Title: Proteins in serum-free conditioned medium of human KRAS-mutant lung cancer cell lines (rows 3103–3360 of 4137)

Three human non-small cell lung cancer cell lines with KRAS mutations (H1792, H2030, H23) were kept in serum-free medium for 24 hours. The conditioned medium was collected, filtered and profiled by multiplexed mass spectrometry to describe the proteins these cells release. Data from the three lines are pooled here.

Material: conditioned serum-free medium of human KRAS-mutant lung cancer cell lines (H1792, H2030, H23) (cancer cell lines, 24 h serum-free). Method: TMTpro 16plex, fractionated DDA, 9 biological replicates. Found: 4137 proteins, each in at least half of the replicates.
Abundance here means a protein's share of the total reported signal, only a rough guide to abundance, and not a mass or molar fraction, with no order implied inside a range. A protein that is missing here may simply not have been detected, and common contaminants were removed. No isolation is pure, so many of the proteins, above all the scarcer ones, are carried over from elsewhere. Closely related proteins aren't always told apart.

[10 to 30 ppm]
AAR2 (Protein AAR2 homolog); ACP6 (Lysophosphatidic acid phosphatase type 6): annotated in: mitochondrion; ACSL4 (Long-chain-fatty-acid--CoA ligase 4): annotated in: mitochondrion and peroxisome; ADH1C (Alcohol dehydrogenase 1C): annotated in: cytoplasm; ADISSP (Adipose-secreted signaling protein): annotated in: secreted; AIF1L (Allograft inflammatory factor 1-like): annotated in: cytoplasm and cytoskeleton; AKAP1 (A-kinase anchor protein 1, mitochondrial): annotated in: mitochondrion; ALKBH5 (RNA demethylase ALKBH5): annotated in: nucleus; ANGPT1 (Angiopoietin-1): annotated in: secreted; APMAP (Adipocyte plasma membrane-associated protein): annotated in: membrane; APOO (MICOS complex subunit MIC26): annotated in: mitochondrion and secreted; ARFGAP3 (ADP-ribosylation factor GTPase-activating protein 3): annotated in: cytoplasm and Golgi; ARFIP1 (Arfaptin-1): annotated in: Golgi; ARL6IP5 (PRA1 family protein 3): annotated in: endoplasmic reticulum and cell membrane; ARMC6 (Armadillo repeat-containing protein 6); ARSB (Arylsulfatase B): annotated in: lysosome and cell surface; ATP5PD (ATP synthase peripheral stalk subunit d, mitochondrial): annotated in: mitochondrion.
ATXN7L3B (Ataxin-7-like protein 3B): annotated in: cytoplasm; B4GALNT1 (Beta-1,4 N-acetylgalactosaminyltransferase 1): annotated in: Golgi; BAG4 (BAG family molecular chaperone regulator 4): annotated in: cytoplasm; BCHE (Cholinesterase): annotated in: secreted; BMP5 (Bone morphogenetic protein 5): annotated in: secreted; BRD3 (Bromodomain-containing protein 3): annotated in: nucleus and chromosome; BRD4 (Bromodomain-containing protein 4): annotated in: nucleus and chromosome; BST1 (ADP-ribosyl cyclase/cyclic ADP-ribose hydrolase 2): annotated in: cell membrane; BUD13 (BUD13 homolog): annotated in: nucleus; C11orf68 (UPF0696 protein C11orf68); C12orf57 (Protein C10): annotated in: cytoplasm; C1orf198 (Uncharacterized protein C1orf198): annotated in: cytoplasm; C1QTNF6 (Complement C1q tumor necrosis factor-related protein 6): annotated in: secreted; CASP3 (Caspase-3): annotated in: cytoplasm; CBL (E3 ubiquitin-protein ligase CBL): annotated in: cytoplasm and cell membrane; CCDC93 (Coiled-coil domain-containing protein 93): annotated in: early endosome; CD320 (CD320 antigen): annotated in: cell membrane.
CDC20 (Cell division cycle protein 20 homolog): annotated in: cytoplasm and cytoskeleton; CDCA5 (Sororin): annotated in: nucleus and chromosome; CDCA8 (Borealin): annotated in: nucleus and nucleolus; CDK6 (Cyclin-dependent kinase 6): annotated in: cytoplasm and nucleus; CDK7 (Cyclin-dependent kinase 7): annotated in: nucleus and cytoplasm; CDKN2AIPNL (CDKN2AIP N-terminal-like protein); CENPF (Centromere protein F): annotated in: cytoplasm and perinuclear region; CEP43 (Centrosomal protein 43): annotated in: cytoplasm and cytoskeleton; CHCHD3 (MICOS complex subunit MIC19): annotated in: mitochondrion and cytoplasm; CHM (Rab proteins geranylgeranyltransferase component A 1): annotated in: cytoplasm and cytosol; CHST11 (Carbohydrate sulfotransferase 11): annotated in: Golgi; CHURC1 (Protein Churchill); CIAO2B (Cytosolic iron-sulfur assembly component 2B): annotated in: nucleus and cytoplasm; CIT (Citron Rho-interacting kinase): annotated in: cytoplasm; CKAP2 (Cytoskeleton-associated protein 2): annotated in: cytoplasm and cytoskeleton; CNOT9 (CCR4-NOT transcription complex subunit 9): annotated in: nucleus and cytoplasm; COA6 (Cytochrome c oxidase assembly factor 6 homolog): annotated in: mitochondrion.
COIL (Coilin): annotated in: nucleus and cajal body; COPRS (Coordinator of PRMT5 and differentiation stimulator): annotated in: nucleus; COX16 (Cytochrome c oxidase assembly protein COX16 homolog, mitochondrial): annotated in: mitochondrion; CRLF3 (Cytokine receptor-like factor 3): annotated in: cytoplasm; CTNNBIP1 (Beta-catenin-interacting protein 1): annotated in: cytoplasm and nucleus; CTSF (Cathepsin F): annotated in: lysosome; CUTC (Copper homeostasis protein cutC homolog): annotated in: cytoplasm and nucleus; CYB5R3 (NADH-cytochrome b5 reductase 3): annotated in: endoplasmic reticulum and mitochondrion; DAB2 (Disabled homolog 2): annotated in: cytoplasm and cytoplasmic vesicle; DCAF8 (DDB1- and CUL4-associated factor 8): annotated in: nucleus and cytoplasm; DHFR (Dihydrofolate reductase): annotated in: mitochondrion and cytoplasm; DIS3L2 (DIS3-like exonuclease 2): annotated in: cytoplasm and p-body; DPYD (Dihydropyrimidine dehydrogenase [NADP(+)]): annotated in: cytoplasm; DRAP1 (Dr1-associated corepressor): annotated in: nucleus; DSC2 (Desmocollin-2): annotated in: cell membrane and cell junction; DTD1 (D-aminoacyl-tRNA deacylase 1): annotated in: nucleus and cytoplasm; DTD2 (D-aminoacyl-tRNA deacylase 2): annotated in: cytoplasm.
DUS3L (tRNA-dihydrouridine(47) synthase [NAD(P)(+)]-like); DYNLT1 (Dynein light chain Tctex-type 1): annotated in: Golgi and cytoplasm; EED (Polycomb protein EED): annotated in: nucleus and chromosome; EFNA5 (Ephrin-A5): annotated in: cell membrane and membrane; EHMT1 (Histone-lysine N-methyltransferase EHMT1): annotated in: nucleus and chromosome; EIF4G3 (Eukaryotic translation initiation factor 4 gamma 3); ESYT2 (Extended synaptotagmin-2): annotated in: cell membrane and endoplasmic reticulum; EXOC4 (Exocyst complex component 4): annotated in: midbody and midbody ring; EXOSC3 (Exosome complex component RRP40): annotated in: cytoplasm and nucleus; FAM114A1 (Protein NOXP20): annotated in: cytoplasm; FAS (Tumor necrosis factor receptor superfamily member 6): annotated in: cell membrane and membrane raft; FAT3 (Protocadherin Fat 3): annotated in: membrane; FNBP4 (Formin-binding protein 4); FRG1 (Protein FRG1): annotated in: nucleus and cajal body; FRYL (Protein furry homolog-like); FUT5 (4-galactosyl-N-acetylglucosaminide 3-alpha-L-fucosyltransferase FUT5): annotated in: Golgi; GALNT4 (Polypeptide N-acetylgalactosaminyltransferase 4): annotated in: Golgi.
GBF1 (Golgi-specific brefeldin A-resistance guanine nucleotide exchange factor 1): annotated in: Golgi and endoplasmic reticulum; GCA (Grancalcin): annotated in: cytoplasm and cytoplasmic granule membrane; GNA11 (Guanine nucleotide-binding protein subunit alpha-11): annotated in: cell membrane and cytoplasm; GNPTAB (N-acetylglucosamine-1-phosphotransferase subunits alpha/beta): annotated in: Golgi; GPATCH11 (G patch domain-containing protein 11): annotated in: chromosome and centromere; GRK2 (Beta-adrenergic receptor kinase 1): annotated in: cytoplasm and cell membrane; H2AC21 (Histone H2A type 2-B): annotated in: nucleus and chromosome; H2AC25 (Histone H2A type 3): annotated in: nucleus and chromosome; H2AZ2 (Histone H2A.V): annotated in: nucleus and chromosome; H2BC26 (Histone H2B type 3-B): annotated in: nucleus and chromosome; HIP1R (Huntingtin-interacting protein 1-related protein): annotated in: cytoplasm and perinuclear region; HMG20A (High mobility group protein 20A): annotated in: nucleus; HOMER3 (Homer protein homolog 3): annotated in: cytoplasm and postsynaptic density; IL13RA2 (Interleukin-13 receptor subunit alpha-2): annotated in: cell membrane; IL1A (Interleukin-1 alpha): annotated in: nucleus and cytoplasm; INTS13 (Integrator complex subunit 13): annotated in: nucleus and cytoplasm; ISCA2 (Iron-sulfur cluster assembly 2 homolog, mitochondrial): annotated in: mitochondrion.
ISY1 (Pre-mRNA-splicing factor ISY1 homolog): annotated in: nucleus; ITCH (E3 ubiquitin-protein ligase Itchy homolog): annotated in: cell membrane and cytoplasm; ITGA5 (Integrin alpha-5): annotated in: cell membrane and cell junction; KIF5A (Kinesin heavy chain isoform 5A): annotated in: cytoplasm and perinuclear region; KLK8 (Kallikrein-8): annotated in: secreted and cytoplasm; LAMTOR1 (Ragulator complex protein LAMTOR1): annotated in: lysosome and late endosome membrane; LAMTOR2 (Ragulator complex protein LAMTOR2): annotated in: late endosome membrane and lysosome; LAMTOR5 (Ragulator complex protein LAMTOR5): annotated in: lysosome and cytoplasm; LCMT1 (Leucine carboxyl methyltransferase 1); LHPP (Phospholysine phosphohistidine inorganic pyrophosphate phosphatase): annotated in: cytoplasm and nucleus; LIPH (Lipase member H): annotated in: secreted and cell membrane; LOXL4 (Lysyl oxidase homolog 4): annotated in: secreted and extracellular space; MAK16 (Protein MAK16 homolog): annotated in: nucleus and nucleolus; MAN1A2 (Mannosyl-oligosaccharide 1,2-alpha-mannosidase IB): annotated in: Golgi; MANEA (Glycoprotein endo-alpha-1,2-mannosidase): annotated in: Golgi; MANEAL (Glycoprotein endo-alpha-1,2-mannosidase-like protein): annotated in: Golgi; MANSC1 (MANSC domain-containing protein 1): annotated in: membrane.
MAP7D3 (MAP7 domain-containing protein 3): annotated in: cytoplasm and cytoskeleton; MAPRE2 (Microtubule-associated protein RP/EB family member 2): annotated in: cytoplasm and cytoskeleton; MBD2 (Methyl-CpG-binding domain protein 2): annotated in: nucleus and chromosome; MDP1 (Magnesium-dependent phosphatase 1); MENT (Protein MENT): annotated in: secreted; MEPCE (7SK snRNA methylphosphate capping enzyme): annotated in: nucleus; METTL1 (tRNA (guanine-N(7)-)-methyltransferase): annotated in: nucleus; MINDY3 (Ubiquitin carboxyl-terminal hydrolase MINDY-3): annotated in: nucleus; MLF2 (Myeloid leukemia factor 2): annotated in: cytoplasm and nucleus; MMP11 (Stromelysin-3): annotated in: secreted and extracellular space; MMS19 (MMS19 nucleotide excision repair protein homolog): annotated in: nucleus and cytoplasm; MOCS2 (Molybdopterin synthase sulfur carrier subunit): annotated in: cytoplasm and cytosol; MT2A (Metallothionein-2); MYO6 (Unconventional myosin-VI): annotated in: Golgi and nucleus; MZT2B (Mitotic-spindle organizing protein 2B): annotated in: cytoplasm and cytoskeleton; NCS1 (Neuronal calcium sensor 1): annotated in: Golgi and postsynaptic density; NDRG1 (Protein NDRG1): annotated in: cytoplasm and cytosol.
NDRG3 (Protein NDRG3); NDUFA2 (NADH dehydrogenase [ubiquinone] 1 alpha subcomplex subunit 2): annotated in: mitochondrion; NDUFA8 (NADH dehydrogenase [ubiquinone] 1 alpha subcomplex subunit 8): annotated in: mitochondrion; NECTIN4 (Nectin-4): annotated in: cell membrane and cell junction; NFKB1 (Nuclear factor NF-kappa-B p105 subunit): annotated in: cytoplasm and nucleus; NFYA (Nuclear transcription factor Y subunit alpha): annotated in: nucleus; NIPBL (Nipped-B-like protein): annotated in: nucleus and chromosome; NME3 (Nucleoside diphosphate kinase 3): annotated in: mitochondrion and cytoplasm; NOP10 (H/ACA ribonucleoprotein complex subunit 3): annotated in: nucleus and nucleolus; NOPCHAP1 (NOP protein chaperone 1): annotated in: nucleus; NT5C3A (Cytosolic 5'-nucleotidase 3A): annotated in: cytoplasm and endoplasmic reticulum; NUDT2 (Bis(5'-nucleosyl)-tetraphosphatase [asymmetrical]); NUDT4 (Diphosphoinositol polyphosphate phosphohydrolase 2): annotated in: cytoplasm; NUP43 (Nucleoporin Nup43): annotated in: chromosome and centromere; NUP54 (Nucleoporin p54): annotated in: nucleus and nuclear pore complex; PACS1 (Phosphofurin acidic cluster sorting protein 1): annotated in: Golgi; PAXX (Protein PAXX): annotated in: nucleus and chromosome.
PCBD2 (Pterin-4-alpha-carbinolamine dehydratase 2); PDGFB (Platelet-derived growth factor subunit B): annotated in: secreted; PHF3 (PHD finger protein 3); PI3 (Elafin): annotated in: secreted; PIGR (Polymeric immunoglobulin receptor): annotated in: cell membrane and secreted; PIK3IP1 (Phosphoinositide-3-kinase-interacting protein 1): annotated in: cell membrane; PIK3R4 (Phosphoinositide 3-kinase regulatory subunit 4): annotated in: late endosome and cytoplasmic vesicle; PKP2 (Plakophilin-2): annotated in: nucleus and cell junction; PNO1 (RNA-binding protein PNO1): annotated in: nucleus and nucleolus; PODN (Podocan): annotated in: secreted and extracellular space; POFUT2 (GDP-fucose protein O-fucosyltransferase 2): annotated in: endoplasmic reticulum and Golgi; POLD2 (DNA polymerase delta subunit 2): annotated in: nucleus; POLDIP3 (Polymerase delta-interacting protein 3): annotated in: nucleus and cytoplasm; POLE4 (DNA polymerase epsilon subunit 4): annotated in: nucleus; POLR1F (DNA-directed RNA polymerase I subunit RPA43): annotated in: nucleus and nucleolus; PPAN (Suppressor of SWI4 1 homolog): annotated in: nucleus and nucleolus; PPIG (Peptidyl-prolyl cis-trans isomerase G): annotated in: nucleus.
PPP1R13L (RelA-associated inhibitor): annotated in: cytoplasm and nucleus; PRG4 (Proteoglycan 4): annotated in: secreted; PRKCI (Protein kinase C iota type): annotated in: cytoplasm and membrane; PRKCSH (Glucosidase 2 subunit beta): annotated in: endoplasmic reticulum; PRRC2B (Protein PRRC2B); PTPN6 (Tyrosine-protein phosphatase non-receptor type 6): annotated in: cytoplasm and nucleus; PUM2 (Pumilio homolog 2): annotated in: cytoplasm and cytoplasmic granule; Q6ZSR9 (Uncharacterized protein FLJ45252); RAB13 (Ras-related protein Rab-13): annotated in: cell membrane and cytoplasmic vesicle membrane; RAB27B (Ras-related protein Rab-27B): annotated in: membrane and late endosome; RAB5A (Ras-related protein Rab-5A): annotated in: cell membrane and early endosome membrane; RAB8A (Ras-related protein Rab-8A): annotated in: cell membrane and Golgi; RAVER1 (Ribonucleoprotein PTB-binding 1): annotated in: nucleus and cytoplasm; RBFOX2 (RNA binding protein fox-1 homolog 2): annotated in: nucleus and cytoplasm; RBMXL1 (RNA binding motif protein, X-linked-like-1): annotated in: nucleus; RFC4 (Replication factor C subunit 4): annotated in: nucleus; RGMB (Repulsive guidance molecule B): annotated in: cell membrane and membrane raft.
RIC8A (Chaperone Ric-8A): annotated in: cytoplasm and cell cortex; RIPK1 (Receptor-interacting serine/threonine-protein kinase 1): annotated in: cytoplasm and cell membrane; RNF114 (E3 ubiquitin-protein ligase RNF114): annotated in: cytoplasm and nucleus; RNF214 (RING finger protein 214); RNF25 (E3 ubiquitin-protein ligase RNF25): annotated in: cytoplasm; RPF2 (Ribosome production factor 2 homolog): annotated in: nucleus and nucleolus; RPS6KA3 (Ribosomal protein S6 kinase alpha-3): annotated in: nucleus and cytoplasm; RRAS2 (Ras-related protein R-Ras2): annotated in: cell membrane and Golgi; RRM2B (Ribonucleoside-diphosphate reductase subunit M2 B): annotated in: cytoplasm and nucleus; S100A8 (Protein S100-A8): annotated in: secreted and cytoplasm; SAR1A (Small COPII coat GTPase SAR1A): annotated in: endoplasmic reticulum and Golgi; SCG5 (Neuroendocrine protein 7B2): annotated in: secreted; SDCBP2 (Syntenin-2): annotated in: cytoplasm and nucleus; SEC24B (Protein transport protein Sec24B): annotated in: cytoplasmic vesicle and copii-coated vesicle membrane; SECTM1 (Secreted and transmembrane protein 1): annotated in: cell membrane and secreted; SEH1L (Nucleoporin SEH1): annotated in: chromosome and centromere; SEMA6B (Semaphorin-6B): annotated in: cell membrane.
SH3GLB2 (Endophilin-B2): annotated in: cytoplasm; SIRT1 (NAD-dependent protein deacetylase sirtuin-1): annotated in: nucleus and pml body; SIRT5 (NAD-dependent protein deacylase sirtuin-5, mitochondrial): annotated in: mitochondrion and cytoplasm; SLAIN2 (SLAIN motif-containing protein 2): annotated in: cytoplasm and cytoskeleton; SMTN (Smoothelin): annotated in: cytoplasm and cytoskeleton; SOD3 (Extracellular superoxide dismutase [Cu-Zn]): annotated in: secreted and extracellular space; SP1 (Transcription factor Sp1): annotated in: nucleus and cytoplasm; SPTY2D1 (Protein SPT2 homolog): annotated in: nucleus and nucleolus; SRP19 (Signal recognition particle 19 kDa protein): annotated in: cytoplasm and nucleus; SSNA1 (Microtubule nucleation factor SSNA1): annotated in: nucleus and cytoplasm; SSU72 (RNA polymerase II subunit A C-terminal domain phosphatase SSU72): annotated in: nucleus and cytoplasm; STMN3 (Stathmin-3): annotated in: Golgi and cell projection; STRIP1 (Striatin-interacting protein 1): annotated in: cytoplasm; SUCLA2 (Succinate--CoA ligase [ADP-forming] subunit beta, mitochondrial): annotated in: mitochondrion; SYNGR2 (Synaptogyrin-2): annotated in: cytoplasmic vesicle membrane and cytoplasmic vesicle; TACC2 (Transforming acidic coiled-coil-containing protein 2): annotated in: cytoplasm and nucleus; TAX1BP3 (Tax1-binding protein 3): annotated in: cytoplasm and nucleus.
TBC1D13 (TBC1 domain family member 13): annotated in: membrane and cytoplasm; TBCC (Tubulin-specific chaperone C): annotated in: cytoplasm; TIA1 (Cytotoxic granule associated RNA binding protein TIA1): annotated in: nucleus and cytoplasm; TLK1 (Serine/threonine-protein kinase tousled-like 1): annotated in: nucleus; TMED8 (Protein TMED8); TMEM237 (Transmembrane protein 237): annotated in: membrane and cell projection; TNFRSF19 (Tumor necrosis factor receptor superfamily member 19): annotated in: membrane; TNIK (TRAF2 and NCK-interacting protein kinase): annotated in: nucleus and cytoplasm; TOM1 (Target of Myb1 membrane trafficking protein): annotated in: cytoplasm and endosome membrane; TOM1L1 (TOM1-like protein 1): annotated in: Golgi and endosome membrane; TOM1L2 (TOM1-like protein 2); TOMM20 (Mitochondrial import receptor subunit TOM20 homolog): annotated in: mitochondrion; TOR1AIP2 (Torsin-1A-interacting protein 2): annotated in: endoplasmic reticulum and nucleus; TOR4A (Torsin-4A): annotated in: membrane; TRAF2 (TNF receptor-associated factor 2): annotated in: cytoplasm; TRAPPC4 (Trafficking protein particle complex subunit 4): annotated in: postsynaptic cell membrane and Golgi; TRIO (Triple functional domain protein): annotated in: cytoplasm and cell projection.
TRIOBP (TRIO and F-actin-binding protein): annotated in: nucleus and cytoplasm; TSC22D2 (TSC22 domain family protein 2); TSKU (Tsukushi): annotated in: secreted; TSSC4 (U5 small nuclear ribonucleoprotein TSSC4): annotated in: nucleus and cytoplasm; UBE2B (Ubiquitin-conjugating enzyme E2 B): annotated in: cell membrane and nucleus; UBE2G1 (Ubiquitin-conjugating enzyme E2 G1); UBE2L6 (Ubiquitin/ISG15-conjugating enzyme E2 L6); UTP15 (U3 small nucleolar RNA-associated protein 15 homolog): annotated in: nucleus and nucleolus; VEGFA (Vascular endothelial growth factor A, long form): annotated in: cytoplasm and nucleus; VPS50 (Syndetin): annotated in: recycling endosome and membrane; WASHC2A (WASH complex subunit 2A): annotated in: early endosome membrane and cell membrane; WBP2 (WW domain-binding protein 2): annotated in: cytoplasm and nucleus; WDR3 (WD repeat-containing protein 3): annotated in: nucleus and nucleolus; WDR89 (WD repeat-containing protein 89); XPO4 (Exportin-4): annotated in: cytoplasm and nucleus; XYLB (Xylulose kinase); ZFP91 (E3 ubiquitin-protein ligase ZFP91): annotated in: nucleus.
ZGPAT (Zinc finger CCCH-type with G patch domain-containing protein): annotated in: nucleus; ZNF148 (Zinc finger protein 148): annotated in: nucleus; ZNF41 (Zinc finger protein 41): annotated in: nucleus.